## UACA Uveal autoantigen with coiled-coil domains and ankyrin repeats protein in Bos taurus

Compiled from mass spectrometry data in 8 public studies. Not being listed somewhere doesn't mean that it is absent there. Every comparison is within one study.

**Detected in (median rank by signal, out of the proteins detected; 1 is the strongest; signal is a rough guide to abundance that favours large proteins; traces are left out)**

* testis	rank 820 of 4400 (1 study)
* MDBK cells	rank 1400 of 3100 (1 study)
* kidney	rank 1800 of 5200 (1 study)
* MDBK cells (Bos taurus with Caprine alphaherpesvirus 1)	rank 1500 of 3100 (1 study)
* arcuate nucleus	rank 2500 of 4300 (1 study)
* anterior pituitary	rank 2600 of 3800 (1 study)
* granulosa cells	rank 2700 of 4100 (1 study)

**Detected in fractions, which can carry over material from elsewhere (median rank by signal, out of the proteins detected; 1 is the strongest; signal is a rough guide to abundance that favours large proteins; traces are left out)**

* uterine fluid, extracellular vesicles	rank 250 of 1200 (1 study)

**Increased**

* conventional differentiation medium vs undifferentiated myoblasts in myoblast medium [primary bovine myoblast lines derived from skeletal muscle and expanded in culture]: 1.5x (n=2)